## Bos taurus Cytochrome b-c1 complex subunit 8 (UQCRQ) [P13271]

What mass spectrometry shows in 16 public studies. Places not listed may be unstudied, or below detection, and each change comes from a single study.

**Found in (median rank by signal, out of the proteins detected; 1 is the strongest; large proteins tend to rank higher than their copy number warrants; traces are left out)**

- sperm; rank 290 of 1700 (3 studies, 260 to 520)
- myoblasts; rank 820 of 4800 (1 study)
- longissimus thoracis muscle; rank 310 of 600 (1 study)
- liver; rank 380 of 720 (1 study)
- granulosa cells; rank 910 of 4100 (1 study)
- kidney; rank 1100 of 5200 (1 study)
- skeletal muscle; rank 550 of 940 (1 study)
- rumen epithelium; rank 1000 of 3000 (1 study)
- cerebral cortex; rank 640 of 1200 (1 study)
- arcuate nucleus; rank 1900 of 4300 (1 study)
- anterior pituitary; rank 2000 of 3800 (1 study)
- testis; rank 2600 of 4400 (1 study)

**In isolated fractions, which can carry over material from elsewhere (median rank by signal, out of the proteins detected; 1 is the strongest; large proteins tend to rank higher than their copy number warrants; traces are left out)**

- heart, mitochondria; rank 64 of 3500 (1 study)
- rod outer segments, membranes; rank 650 of 2900 (1 study)